== Liver metabolites in 24- versus 3-month-old female C57BL/6NCrl mice ==

Livers from female C57BL/6NCrl mice aged 24 or 3 months were snap-frozen, extracted in cold methanol–water and measured by targeted LC-MS/MS in negative ion mode. The mice received the same chow and were dissected at the same time of day.

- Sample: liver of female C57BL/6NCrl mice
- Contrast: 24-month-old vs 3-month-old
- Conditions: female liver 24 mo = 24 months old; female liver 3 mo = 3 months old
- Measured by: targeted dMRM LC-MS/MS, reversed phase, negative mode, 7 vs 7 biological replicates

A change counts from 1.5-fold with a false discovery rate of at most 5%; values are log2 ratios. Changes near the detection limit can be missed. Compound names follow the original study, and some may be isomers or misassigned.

Of 121 compounds compared, 6 were higher and 1 lower in “female liver 24 mo” than in “female liver 3 mo”.

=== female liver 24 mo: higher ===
N-Acetylaspartic acid: +1.1; Sedoheptulose 7-phosphate: +1.1; Quinolinic acid: +1.0; Xanthosine: +0.9; N-Acetylglucosamine 6-phosphate or N-Acetylglucosamine 1-phosphate: +0.6; Sphinganine: +0.6.

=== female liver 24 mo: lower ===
3-Hydroxyanthranilic acid: -2.2.

Two tryptophan–kynurenine pathway metabolites move in opposite directions in old liver: 3-hydroxyanthranilic acid falls and quinolinic acid rises. Sedoheptulose 7-phosphate, a pentose phosphate pathway intermediate, is also higher.